**AQP2 Aquaporin-2, Homo sapiens**

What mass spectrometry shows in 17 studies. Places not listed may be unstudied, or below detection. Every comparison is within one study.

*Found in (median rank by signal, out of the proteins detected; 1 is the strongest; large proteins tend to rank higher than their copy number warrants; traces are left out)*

- urine; #520 of 1700 (8 studies, middle half 440 to 590)
- kidney cortex; #3600 of 6200 (1 study)

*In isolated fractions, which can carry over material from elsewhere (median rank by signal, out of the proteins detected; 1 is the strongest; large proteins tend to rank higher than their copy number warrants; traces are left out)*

- urine, extracellular vesicles; #110 of 1500 (9 studies, middle half 61 to 200)

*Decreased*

- recipients 4 weeks after transplantation vs donors before transplantation — urine of people in living kidney transplantation — 2x (n=23)